## XPO5 – Exportin 5, Sus scrofa

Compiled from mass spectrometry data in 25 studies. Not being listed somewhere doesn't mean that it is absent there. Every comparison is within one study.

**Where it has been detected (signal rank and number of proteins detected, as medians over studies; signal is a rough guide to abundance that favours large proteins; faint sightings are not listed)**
IPEC-J2 cells (Sus scrofa with Salmonella enterica) [no. 120 of 2100 (1 study)]
IPEC-J2 cells [no. 150 of 2000 (1 study)]
granulosa cells [no. 230 of 3700 (2 studies, 120 to 330)]
heart [no. 250 of 2400 (1 study)]
endometrium [no. 450 of 5100 (1 study)]
jejunum (Sus scrofa domesticus with Porcine epidemic diarrhea virus) [no. 260 of 1300 (1 study)]
anterior pituitary cells [no. 590 of 6400 (1 study)]
pancreatic ductal organoids [no. 720 of 8300 (1 study)]
airway leukocytes [no. 440 of 2400 (1 study)]
jejunum [no. 380 of 1300 (1 study)]
lung lower lobe [no. 680 of 3200 (1 study)]
small intestine submucosa [no. 460 of 1300 (1 study)]
lung upper lobe [no. 690 of 2900 (1 study)]
proximal colon [no. 780 of 3500 (1 study)]
stomach fundus [no. 710 of 2400 (1 study)]
peripheral blood mononuclear cells [no. 780 of 2800 (1 study)]
kidney [no. 860 of 3300 (1 study)]
pancreas [no. 1200 of 6500 (2 studies, 790 to 1600)]
distal colon [no. 860 of 3200 (1 study)]
liver [no. 1200 of 5600 (1 study)]
ileum [no. 960 of 3300 (1 study)]
heart left ventricle [no. 1000 of 3500 (1 study)]
left atrium [no. 1300 of 5200 (1 study)]
cecum [no. 1100 of 3500 (1 study)]
lung [no. 1200 of 4200 (2 studies, 760 to 1700)]
vocal fold [no. 770 of 1600 (1 study)]
jejunum [no. 1200 of 3500 (1 study)]
right ventricle [no. 1500 of 5000 (1 study)]
left ventricle [no. 1600 of 5000 (1 study)]
breast [no. 1100 of 2200 (1 study)]
right atrium [no. 1700 of 5200 (1 study)]
lung [no. 1800 of 4600 (1 study)]
caudate nucleus [no. 2000 of 5100 (1 study)]
artery [no. 1300 of 2100 (1 study)]
cerebral cortex [no. 2000 of 4600 (1 study)]
longissimus dorsi muscle [no. 2100 of 5100 (1 study)]
stomach pylorus [no. 1800 of 3000 (1 study)]
duodenum [no. 2200 of 3500 (1 study)]

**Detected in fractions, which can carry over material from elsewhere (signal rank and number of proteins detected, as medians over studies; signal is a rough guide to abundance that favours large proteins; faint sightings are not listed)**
liver, microsomes [no. 530 of 1800 (1 study)]

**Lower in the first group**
longissimus dorsi muscle of large-body Lijiang pigs | 6 months vs 0 months old, large-body Lijiang pigs | 1.6-fold (n=3)